# At1g33170 (Probable methyltransferase PMT18), Arabidopsis thaliana [Q9C884]

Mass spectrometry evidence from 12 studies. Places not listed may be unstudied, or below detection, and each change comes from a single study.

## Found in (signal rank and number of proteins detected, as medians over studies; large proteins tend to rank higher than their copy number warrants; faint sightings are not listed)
mature pollen — rank 2000 of 3700 (1 study)
seedling — rank 2600 of 5300 (2 studies, 2000 to 3100)
shoot — rank 2300 of 3700 (3 studies, 1100 to 2800)
root — rank 3000 of 4800 (3 studies, 2100 to 4900)
whole plant — rank 5600 of 10000 (1 study)

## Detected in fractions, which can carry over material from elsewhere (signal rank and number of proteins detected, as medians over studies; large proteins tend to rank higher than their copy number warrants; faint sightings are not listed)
root, plasma membrane — rank 500 of 4800 (1 study)
inflorescence, nuclei-enriched extract — rank 420 of 3200 (1 study)

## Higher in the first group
24 h white light vs 0 h (etiolated), in whole seedlings of Arabidopsis thaliana Col-0 grown 3 days in the dark: 1.9x (n=3)
48 h white light vs 0 h (etiolated), in whole seedlings of Arabidopsis thaliana Col-0 grown 3 days in the dark: 2.3x (n=3)
72 h white light vs 0 h (etiolated), in whole seedlings of Arabidopsis thaliana Col-0 grown 3 days in the dark: 2.4x (n=3)

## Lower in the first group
150 mM NaCl for 2 days vs untreated, in Col-0, in seedlings of Arabidopsis thaliana Col-0: 2.4x (n=3)

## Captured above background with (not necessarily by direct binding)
FER-GFP pull-down vs Lti6b-GFP pull-down, untreated, in anti-GFP pull-downs from rosettes of 5-week-old Arabidopsis thaliana Col-0 plants: quantified only in FER untreated (n=4)
FER-GFP pull-down vs Lti6b-GFP pull-down, both Silwet mock treated, in anti-GFP pull-downs from rosettes of 5-week-old Arabidopsis thaliana Col-0 plants: quantified only in FER Silwet (n=4)